CPNE2 Uncharacterized protein, Gallus gallus

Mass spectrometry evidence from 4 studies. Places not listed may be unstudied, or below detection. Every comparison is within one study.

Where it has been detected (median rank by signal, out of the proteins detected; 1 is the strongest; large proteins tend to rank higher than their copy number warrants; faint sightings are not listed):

- brain	#1900 of 6300 (1 study)
- bursa of Fabricius (Gallus gallus with Reticuloendotheliosis virus)	#2800 of 5600 (1 study)

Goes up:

- day 6 vs day 1 of chondrogenic culture — chondrogenic micromass cultures from chicken embryonic limb bud chondroprogenitor cells — 2.3-fold (n=3)

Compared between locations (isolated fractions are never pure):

- migrasomes (collagen) vs cell body — Gallus gallus embryo cells — 2.1-fold higher (n=3)